**NDFIP1 – NEDD4 family-interacting protein 1, Homo sapiens [Q9BT67]**

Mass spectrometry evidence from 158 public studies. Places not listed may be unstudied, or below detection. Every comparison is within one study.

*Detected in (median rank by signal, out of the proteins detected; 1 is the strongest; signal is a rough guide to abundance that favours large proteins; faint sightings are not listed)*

patient-derived tumoroids	no. 310 of 6600 (1 study)
MFM223 and MDA-MB-231 cells	no. 900 of 6900 (1 study)
COR-L24 cells	no. 1100 of 8500 (1 study)
Ewing sarcoma cells	no. 1100 of 7300 (1 study)
hematopoietic stem cells	no. 850 of 3500 (1 study)
A549-ACE2 cells	no. 1400 of 5700 (1 study)
A549-ACE2 cells (Homo sapiens with Severe acute respiratory syndrome-related coronavirus)	no. 1400 of 5700 (1 study)
A549-ACE2 cells (Homo sapiens with Severe acute respiratory syndrome coronavirus 2)	no. 1600 of 5700 (1 study)
BEAS-2B cells	no. 1100 of 2500 (1 study)
HEL cells	no. 1900 of 5500 (1 study)
gingival fibroblasts (Homo sapiens with Human alphaherpesvirus 1)	no. 2000 of 5200 (1 study)
CD4+ T cells	no. 2500 of 7700 (2 studies, 1800 to 3200)
imBMEP-A cells	no. 1800 of 3500 (1 study)
glioblastoma	no. 2900 of 8300 (2 studies, 1400 to 4400)
trophectoderm-like cells	no. 3100 of 8600 (1 study)
SW480 and SW620 cells	no. 2000 of 3700 (1 study)
jejunal enteroids	no. 2800 of 6700 (1 study)
iPSC-derived cardiomyocytes	no. 3700 of 11000 (1 study)
iPSC-derived midbrain dopaminergic neurons	no. 3000 of 6800 (2 studies, 2200 to 3800)
iPSC-derived macrophages	no. 3400 of 9100 (1 study)
Tig120 fibroblasts	no. 2100 of 3500 (1 study)
HEK293 cells	no. 3300 of 7900 (6 studies, 2100 to 5300)
A375 cells	no. 3000 of 6400 (2 studies, 2200 to 3800)
hepatic stellate cells	no. 3000 of 6400 (1 study)
293T cells	no. 2200 of 3200 (1 study)
valve interstitial cells	no. 3500 of 7600 (1 study)
MelJuSo cells	no. 3400 of 6700 (1 study)
MDA-MB-231 cells	no. 3400 of 6600 (6 studies, 2100 to 4800)
Flp-In T-REx 293 cells	no. 3800 of 8300 (1 study)
MIA PaCa-2 cells	no. 3400 of 6400 (4 studies, 2900 to 4300)
LM3 cells	no. 3100 of 5300 (1 study)
1321N1 cells	no. 4500 of 11000 (1 study)
DLD-1 cells	no. 3800 of 7800 (2 studies, 3000 to 4600)
LS174T cells	no. 3400 of 6000 (1 study)
Huh7 cells	no. 4100 of 8600 (4 studies, 2900 to 4700)
articular chondrocytes	no. 3800 of 7200 (1 study)
BT-549 cells	no. 4000 of 7200 (2 studies, 2900 to 5100)
jejunal mucosa	no. 3800 of 6400 (1 study)
A549 cells	no. 4100 of 7500 (3 studies, 740 to 4700)
PSN1 cells	no. 4400 of 8900 (1 study)
skin fibroblasts	no. 4000 of 7300 (2 studies, 3300 to 4700)
IMR-90 cells	no. 4200 of 7500 (1 study)
coronary artery endothelial cells	no. 3300 of 4800 (1 study)
OE33 cells	no. 3600 of 5500 (1 study)
A549 cells (Homo sapiens with Influenza A virus)	no. 3700 of 5600 (1 study)
iPSC-derived neurons	no. 4000 of 6600 (1 study)
PNT1A cells	no. 3700 of 5300 (1 study)
A549-hACE2 cells	no. 4100 of 6700 (1 study)
tumor pericytes	no. 3900 of 5600 (1 study)
A549-hACE2 cells (Homo sapiens with Severe acute respiratory syndrome coronavirus 2)	no. 4200 of 6700 (1 study)
HCT116 cells	no. 4500 of 7700 (2 studies, 4200 to 4900)
proximal tubular epithelial cells	no. 4100 of 6400 (1 study)
jejunal enterocytes	no. 4100 of 6200 (1 study)
GAMG cells	no. 4500 of 7400 (1 study)
WM239A cells	no. 4400 of 7200 (1 study)
SU.86.86 cells	no. 4700 of 7900 (1 study)
osteoblasts	no. 4500 of 7100 (1 study)
melanoma cells	no. 4600 of 7400 (1 study)
KM12C cells	no. 4400 of 6800 (1 study)
LX-2 cells	no. 4600 of 7300 (2 studies, 4200 to 5000)
cultured cancer cells	no. 4900 of 8300 (1 study)
Flp-In 293 cells	no. 4700 of 7700 (1 study)
induced pluripotent stem cells	no. 4800 of 7800 (5 studies, 3700 to 5100)
SW620 cells	no. 4600 of 6700 (2 studies, 4400 to 4700)
MCF7 cells	no. 4900 of 7400 (4 studies, 4500 to 5800)
K562 cells	no. 5200 of 8300 (2 studies, 4900 to 5400)
T47D cells	no. 4700 of 6900 (1 study)
induced neurons	no. 5000 of 7600 (1 study)
liver sinusoidal endothelial cells	no. 4700 of 6800 (1 study)
HT-1080 cells	no. 5400 of 8900 (1 study)
cholangiocytes	no. 5000 of 7500 (1 study)
LS1034 cells	no. 5100 of 7900 (1 study)
iPSC-derived astrocytes (Homo sapiens with JC polyomavirus)	no. 5100 of 7600 (1 study)
LP-1 cells	no. 5300 of 8100 (1 study)
foreskin fibroblasts	no. 5600 of 8800 (1 study)
ovarian tumor	no. 5600 of 8900 (1 study)
TT cells	no. 5400 of 8100 (1 study)
OPM-2 cells	no. 5500 of 8100 (1 study)
RC-K8 cells	no. 5400 of 7800 (1 study)
SW1463 cells	no. 5900 of 8600 (1 study)
lymphoma cell lines	no. 6200 of 9100 (1 study)
MDA-MB-468 cells	no. 7200 of 11000 (1 study)

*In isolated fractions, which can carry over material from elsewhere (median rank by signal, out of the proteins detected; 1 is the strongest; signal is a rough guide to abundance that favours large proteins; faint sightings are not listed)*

myoblasts, membranes	no. 150 of 3000 (1 study)
MRC-5 cells, membranes	no. 260 of 2800 (1 study)
HEK293T cells, lysosomes	no. 330 of 2700 (1 study)
neuroblastoma xenograft, plasma membrane	no. 440 of 4000 (1 study)
SK-N-BE(2)-C cells, plasma membrane	no. 520 of 4900 (1 study)
NB-EBC1 cells, plasma membrane	no. 660 of 5000 (1 study)
A549 cells, late endosomes (Homo sapiens with Influenza A virus)	no. 900 of 7200 (1 study)
A549 cells, early endosomes (Homo sapiens with Influenza A virus)	no. 920 of 7400 (1 study)
SK-N-AS cells, plasma membrane	no. 930 of 4400 (1 study)
K562 cells, lysosomal insoluble fraction	no. 1000 of 3600 (1 study)
NGP cells, plasma membrane	no. 1400 of 5500 (1 study)

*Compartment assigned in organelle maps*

Golgi apparatus, including endosome and lysosome	HCC827 cells, MCF7 cells, NCI-H322 cells, U251 cells

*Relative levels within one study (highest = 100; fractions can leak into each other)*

pleura cancer cell lines 100, pancreas cancer cell lines 69, biliary tract cancer cell lines 57, central nervous system cancer cell lines 57, down to haematopoietic and lymphoid cancer cell lines 23
BT-549 cells 100, HCC1569 cells 21, HCC1954 cells 20, HCC1937 cells 19, down to MCF7 cells 15
BT-549 cells 100, HCC2157 cells 27, MDA-MB-231 cells 20, HCC1599 cells 20, down to SUM185PE cells 16
SK-MEL-1 cells 100, SK-MEL-3 cells 95, G-361 cells 51, SH-4 cells 29, down to RPMI-7951 cells 8
COG-LL-317 cells 100, KARPAS-45 cells 45, MOLT-16 cells 26, ALL-SIL cells 18, down to Kasumi-10 cells 3
COR-L24 cells 100, SU.86.86 cells 8, TT cells 6, KYSE-270 cells 1
fractions of MDA-MB-231 cells: small extracellular vesicles 100, blebbisomes 73, motile vesicles 42, large extracellular vesicles 24

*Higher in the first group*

TYW2 knockout vs wild type — human A375 melanoma cells — 4× (n=6)
CR-1-31-B (10 nM, 36 h) vs DMSO — human A375 melanoma cells — quantified only in A375 CR-1-31-B (n=4)
TNFa-mix vs untreated — human Caco-2 cells — 2.1× (n=6)
1% O2 vs 20% O2 for 7 days — primary human coronary artery endothelial cells cultured for 7 days — 18× (n=5)
cortical organoids (BrainPhys medium) vs undifferentiated iPSCs — 10-week cortical organoids differentiated from human induced pluripotent stem cells vs human induced pluripotent stem cells (UCLiOO017-A-1 line) — quantified only in BrainPhys organoid (n=3)
covalent PIN1 inhibitor CL41 vs DMSO — cultured human cells — 1.4× (n=2)
Torin plus ATR inhibitor vs Torin alone — cultured human cells (FamC set) — 6.9× (n=4)
Torin plus ATR inhibitor vs Torin alone — cultured human cells (FamB set) — 7.3× (n=4)
STM METTL3 inhibitor vs DMSO — cultured human cells — 1.7× (n=4)
chloroquine vs untreated — human Hap1 cells — 16× (n=2)
chloroquine vs untreated, both DDI2 knockout — human Hap1 cells — 12× (n=2)
ferric ammonium citrate vs vehicle — human HEK-293 cells — 3.2× (n=3)
AOX expression in COX6B1 knockout vs COX6B1 knockout — human HEK293 cells — 2.4× (n=3)
TSPAN3 overexpression vs CD63 overexpression — extracellular vesicles from human HEK-293T cells — 1.9× (n=3)
MG132 vs DMSO in complete medium — human HEK293T cells — 8× (n=4)
MG132 vs DMSO in cysteine-free medium — human HEK293T cells — 9.7× (n=4)
LYSET knockout vs wild type — lysosomes purified from human HEK293T cells — 3.2× (n=3)
HCMV infection (72 h) vs mock, in wild-type cells — human HFF-1 foreskin fibroblasts — 1.6× (n=4)
Torin2 (24 h) vs DMSO — human HMC3 microglial cells — 1.9× (n=3)
RSL3 vs vehicle (DMSO) — human HT-1080 fibrosarcoma cells — 1.9× (n=3)
50 µM mitragynine (24 h) vs DMSO vehicle — human HT-29 colorectal adenocarcinoma cells — 2.1× (n=5)
1 mM FAC vs untreated — human Huh7 hepatoma cells — 2.1× (n=4)
10 mM FAC vs untreated — human Huh7 hepatoma cells — 4.5× (n=4)
1 mM FAC with copper vs untreated — human Huh7 hepatoma cells — 2.8× (n=4)
10 mM FAC with copper vs untreated — human Huh7 hepatoma cells — 3.2× (n=4)
day 1 vs day 0 of neuronal differentiation — H9 human embryonic stem cells differentiating into induced neurons by NGN2 induction — 2.7× (n=2)
day 2 vs day 0 of neuronal differentiation — H9 human embryonic stem cells differentiating into induced neurons by NGN2 induction — 2× (n=2)
day 4 vs day 0 of neuronal differentiation — H9 human embryonic stem cells differentiating into induced neurons by NGN2 induction — 2.2× (n=2)
day 6 vs day 0 of neuronal differentiation — H9 human embryonic stem cells differentiating into induced neurons by NGN2 induction — 3× (n=2); this study has 3 more such comparisons
day 14 of neuronal differentiation vs undifferentiated iPSCs — human KOLF2.1J iPSCs differentiated into neurons in culture — 2.2× (n=5)
day 21 of neuronal differentiation vs undifferentiated iPSCs — human KOLF2.1J iPSCs differentiated into neurons in culture — 1.9× (n=5)
H1N1 (MOI 5, 48 h) vs mock infection — human iPSC-derived (KOLF2.1J) neurons differentiated for 21 days — 2.1× (n=3)
pitavastatin (24 h) vs DMSO — human K029A melanoma cells — 1.4× (n=3)
chronic BRAF-inhibitor resistant vs parental, both DMSO-treated — human K029A melanoma cells — 4.4× (n=3)
MYLIP knockdown vs non-targeting control — lysosomes isolated by Lyso-IP from human K562 CRISPRi cells (total lysosomal extract) — 2.1× (n=3)
ATP6V1E1 knockdown vs non-targeting control — lysosomes isolated by Lyso-IP from human K562 CRISPRi cells (total lysosomal extract) — 3× (n=3)
imatinib-resistant ImR vs parental K562, both drug-free — human K562 chronic myeloid leukemia cells and their imatinib-resistant derivative ImR — 1.6× (n=4)
CL1-5 cell line vs CL1-0 cell line — membrane proteins from human lung adenocarcinoma cell lines — 5.7× (n=3)
TGF-β1 vs untreated — human LX-2 hepatic stellate cell line lysates — 2.1× (n=6)
PLXNB2 siRNA knockdown vs control siRNA, both as clusters — human MDA-MB-231 breast cancer cells — 2.5× (n=3)
palbociclib (7 days) vs DMSO, in serum-containing medium — human MDA-MB-231 breast cancer cells — 3.2× (n=2)
palbociclib (7 days) vs DMSO, serum-free medium for the last 24 h — human MDA-MB-231 breast cancer cells — 1.6× (n=3)
talazoparib (50 nM, 48 h) vs DMSO — human MEL202 uveal melanoma cells with SF3B1 R625G mutation — 1.3× (n=3)
JPH203 plus MK-2206 vs JPH203 alone — human MIA PaCa-2 pancreatic cancer cells — 2.3× (n=3)
IFN-γ (48 h) vs no IFN-γ, both with PTP4A1 siRNA — human NCI-H1944 lung adenocarcinoma cells — 1.5× (n=3)
EZH2 inhibitor vs DMSO — human OCI-Ly18 diffuse large B cell lymphoma cells — 1.8× (n=4)
DOT1L inhibitor plus EZH2 inhibitor vs DMSO — human OCI-Ly18 diffuse large B cell lymphoma cells — 2.5× (n=4)
EZH2 inhibitor vs DMSO — human OCI-Ly7 diffuse large B cell lymphoma cells — 2.1× (n=4)
EZH2 inhibitor vs DMSO — human OCI-Ly8 diffuse large B cell lymphoma cells — 1.6× (n=4)
DOT1L inhibitor plus EZH2 inhibitor vs DMSO — human OCI-Ly8 diffuse large B cell lymphoma cells — 1.7× (n=4)
RMC-7977 (168 h) vs DMSO — human PANC-1 pancreatic cancer cells — 2.1× (n=3)
10 µM TBBPA vs DMSO (8 days) — in vitro differentiated human SGBS adipocytes — 2.1× (n=4)
differentiation for 10 days vs undifferentiated, wild type — human SH-SY5Y neuroblastoma cells — 2.5× (n=3)
VZV infection (48 h) vs uninfected — human SK-N-BE2 neuroblastoma cells — 1.9× (n=12)
VZV infection (30 h) vs uninfected — human SK-N-BE2 neuroblastoma cells — 1.6× (n=4)
MPP8 knockout vs non-targeting control — human SK-N-BE2 neuroblastoma cells expressing Cas9 — 1.7× (n=3)
hypoxia vs normoxia, both at pH 6.4 — human SW1222 colorectal cancer cells — 2.2× (n=3)
tRNALeu(TAA) transfection vs no tRNA, both with 100 nM camptothecin — human TOV-112D ovarian cancer cells treated with transfection reagent — 1.5× (n=3)
chloroquine vs untreated — small extracellular vesicles from human triple-negative breast cancer cells — 2× (n=3)
chloroquine vs untreated, both in MAP1LC3B knockout — small extracellular vesicles from human triple-negative breast cancer cells — 2.2× (n=2)
1 mM glyoxal (48 h) vs untreated — primary human umbilical vein endothelial cells (HUVEC) — 1.7× (n=4)
etoposide-resistant WERI-ETOR vs parental WERI-RB1 — human WERI-RB1 retinoblastoma cells — quantified only in WERI-ETOR (n=5)

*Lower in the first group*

6 Gy irradiation (48 h) vs untreated, in PBRM1 knockout cells — human 1BR3-hTERT immortalized fibroblasts — 1.5× (n=2)
alpha variant SARS-CoV-2 (7 days) vs not infected — human Calu-3 lung adenocarcinoma cells — 1.3× (n=3)
HSV-1 infection 36 h vs 0 h — human gingival fibroblasts cultured in vitro — 1.7× (n=3)
HSV-1 infection 48 h vs 0 h — human gingival fibroblasts cultured in vitro — 2.7× (n=3)
HSV-1 infection 72 h vs 0 h — human gingival fibroblasts cultured in vitro — 2× (n=3)
CB039 (24 h) vs DMSO — human HCT-116 colon cancer cells — 1.6× (n=4)
CB093 (24 h) vs DMSO — human HCT-116 colon cancer cells — 1.6× (n=4)
auxin-induced UPF1 depletion (18 h) vs DMSO — human HCT116 cells with auxin-inducible degron-tagged UPF1 — 1.5× (n=5)
COX6B1 knockout vs wild type — human HEK293 cells — 3.2× (n=3)
ATP5F1B knockout vs wild type — human HEK293 cells — 2.2× (n=3)
SDHA knockout vs control — human HEK293 cells — 3.2× (n=3)
hypoxia (1% O2, 1 week) vs normoxia (21% O2) — human HEK293 wild-type cells — 1.8× (n=3)
TSPAN2 overexpression vs CD63 overexpression — extracellular vesicles from human HEK-293T cells — 18× (n=3)
DMAC1 knockout vs wild type — human HEK293T cells — 7.4× (n=3)
NDUFA8 knockout vs wild type — human HEK293T cells — 2.7× (n=3)
NDUFAF4 knockout vs wild type — human HEK293T cells — 3.1× (n=3)
NDUFB3 knockout vs wild type — human HEK293T cells — 2.9× (n=3); this study has 2 more such comparisons
narciclasine (24 h) vs DMSO — human HMC3 microglial cells — 1.7× (n=3)
day 7 vs day 0 of differentiation — human imBMEP-A immortalized bone marrow erythroid progenitor cells — 1.9× (n=8)
replicative senescent vs proliferative — NP-40-insoluble fraction of human IMR90 lung fibroblasts — 1.7× (n=4)
replicative senescent vs proliferative, both ATP-supplemented — NP-40-insoluble fraction of human IMR90 lung fibroblasts — 1.9× (n=4)
replicative senescent vs proliferative, both ATP-supplemented — NP-40-soluble fraction of human IMR90 lung fibroblasts — 1.6× (n=4)
replicative senescent vs proliferative — total lysate of human IMR90 lung fibroblasts — 1.6× (n=4)
Inflachromene (5 days) vs untreated — proliferative early-passage human IMR90 lung fibroblasts — 4.5× (n=3)
serum starvation (0.01% FBS, 1 day) vs complete medium — proliferative early-passage human IMR90 lung fibroblasts — 1.5× (n=3)
replicative senescent vs proliferative cells — human IMR90 lung fibroblasts — 1.6× (n=4)
replicative senescence vs proliferative — human IMR90 lung fibroblasts — 1.6× (n=4)
replicative senescence vs proliferative, both treated with 8 uM Bortezomib for 4 h — human IMR90 lung fibroblasts — 1.7× (n=4)
day 17 of differentiation vs day 0 — human induced pluripotent stem cells differentiated into keratinocytes in culture — 1.9× (n=5)
day 3 of neuronal differentiation vs undifferentiated iPSCs — human KOLF2.1J iPSCs differentiated into neurons in culture — 3.2× (n=5)
day 7 of neuronal differentiation vs undifferentiated iPSCs — human KOLF2.1J iPSCs differentiated into neurons in culture — 1.8× (n=5)
LIN28A overexpression vs empty vector — human K562 cells stably transduced with a lentiviral vector — 2.3× (n=3)
PUM2 siRNA vs non-targeting siRNA — human KGN granulosa tumor cells — 1.5× (n=3)
wild-type FLI1 overexpression vs empty vector — human MEG-01 megakaryoblastic cells — 1.9× (n=4)
radioresistant OE33R vs parental radiosensitive OE33P — human OE33 oesophageal adenocarcinoma cells — 1.7× (n=4)
500 nM brequinar (7 days) vs DMSO — human PaTu-8902 pancreatic cancer cells — 1.5× (n=3)
5 uM brequinar (7 days) vs DMSO — human PaTu-8902 pancreatic cancer cells — 1.9× (n=3)
5 uM brequinar (24 h) vs DMSO — human PaTu-8988T pancreatic cancer cells — 1.4× (n=3)
PC3 prostate cancer cells vs benign RWPE-1 cells, both in MEM — human PC3 prostate cancer cells vs human RWPE-1 benign prostate epithelial cells — 1.5× (n=3)
48 h after enzymatic dissociation vs undissociated monolayer — human induced pluripotent stem cell-derived retinal pigment epithelium monolayers — 1.4× (n=3)
KSFM vs MEM culture medium in RWPE-1 cells — human RWPE-1 benign prostate epithelial cells — 2.5× (n=3)
500 nM decitabine vs untreated — human SKOV3-IP1 ovarian cancer cells — 2.9× (n=3)
chemotherapy vs DMSO — human SW620 colorectal adenocarcinoma cells expressing HLA-A*03:01 — 1.6× (n=3)
aging vs control — human WI-38 fibroblast cells — 2.4×

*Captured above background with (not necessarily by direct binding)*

HA-SARS-CoV-2 ORF3 pull-down vs control pull-down — anti-HA pull-downs from human A549 cells expressing HA-tagged viral proteins — 7.9× (n=4)
miniTurbo-NEDD4-1 proximity labeling vs miniTurbo alone — streptavidin pull-downs of biotinylated proteins from human T-REx Flp-In HEK293 cells expressing Flag-miniTurbo — quantified only in NEDD4-1 bait (n=2)
TMEM192-3xHA vs TMEM192-2xFLAG IP, in parental cells — lysosome immunoprecipitations from human 293T cells expressing tagged TMEM192 — quantified only in PAR HA LysoIP (n=4)
TMEM192-3xHA vs TMEM192-2xFLAG IP, in TECPR2 mutant cells — lysosome immunoprecipitations from human 293T cells expressing tagged TMEM192 — quantified only in MUT HA LysoIP (n=4)
with hydroxylamine vs without hydroxylamine — acyl-biotin exchange pull-downs from human HEK293T cells — quantified only in with hydroxylamine (n=2)
PRICKLE3 miniTurboID vs miniTurboID alone — streptavidin pull-downs of biotinylated proteins from human HEK293 T-REx cells expressing miniTurboID-V5 — quantified only in PRICKLE3 bait (n=5)
FLAG-YAP S127A pull-down vs GFP control pull-down — anti-FLAG pull-downs from human umbilical vein endothelial cells (HUVECs) transduced with adenovirus — 11× (n=3)

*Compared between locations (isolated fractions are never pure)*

membrane/organelle fraction vs cytosol, resting cells — Homo sapiens CD4+ T cells — 3.2× higher (n=3)
MoVes vs small EVs — extracellular vesicles from human MDA-MB-231 breast cancer cells — 2.3× lower (n=3)

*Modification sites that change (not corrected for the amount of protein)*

K204 ubiquitylation (diGly remnant) (Q9BT67): GCN2 knockout vs AAVS1 control, both treated with azacytidine (4 h) — human HAP1 cells — 2.7× lower (n=3)